**Pseudomonas aeruginosa PA5195 Heat shock protein 15**

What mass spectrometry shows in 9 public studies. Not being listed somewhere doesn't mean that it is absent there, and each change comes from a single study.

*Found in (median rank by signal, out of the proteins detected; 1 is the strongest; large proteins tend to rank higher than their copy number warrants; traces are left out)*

cultured cells | no. 1800 of 3800 (5 studies, 1400 to 2200)
cultured cells (Pseudomonas aeruginosa with Pseudomonas phage phiKZ) | no. 1800 of 3000 (2 studies, 1400 to 2200)
cultured cells (Pseudomonas aeruginosa with Pseudomonas phage WCHPA-P1) | no. 2000 of 3400 (1 study)
intracellular in epithelial cells (Pseudomonas aeruginosa with Homo sapiens) | no. 2700 of 4200 (1 study)

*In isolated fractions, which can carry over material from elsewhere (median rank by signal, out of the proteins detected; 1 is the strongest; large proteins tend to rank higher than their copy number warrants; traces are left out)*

cultured cells, extracellular vesicles | no. 460 of 1800 (1 study)

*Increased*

Pseudomonas aeruginosa cultured in LB medium to early stationary phase; oxaborole-resistant mutant 5 vs wild type: 2.9-fold (n=4)
Pseudomonas aeruginosa cultured in LB medium to early stationary phase; oxaborole-resistant mutant 7 vs wild type: 2.9-fold (n=4)
Pseudomonas aeruginosa cultured in LB medium to early stationary phase; oxaborole-resistant mutant 10 vs wild type: 2.7-fold (n=4)
Pseudomonas aeruginosa cultured in LB medium to early stationary phase; oxaborole-resistant mutant 11 vs wild type: 3-fold (n=4)